# 5577489 (Tubulin alpha chain) in Aedes aegypti [Q16JS3]

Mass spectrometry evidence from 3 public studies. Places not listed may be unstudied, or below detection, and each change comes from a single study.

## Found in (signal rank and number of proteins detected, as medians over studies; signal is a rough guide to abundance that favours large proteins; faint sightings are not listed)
testis (Aedes aegypti with Wolbachia pipientis); no. 38 of 2400 (1 study)
embryo (Aedes aegypti with Wolbachia pipientis); no. 61 of 1000 (1 study)
Aag-2 cells (Aedes aegypti with Chikungunya virus); no. 320 of 1300 (1 study)
Aag-2 cells; no. 340 of 1400 (1 study)

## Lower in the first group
whole fourth-instar larvae of Aedes aegypti Rockefeller strain; 10 mM hemin for 24 h vs untreated: quantified only in Larvae control (n=3)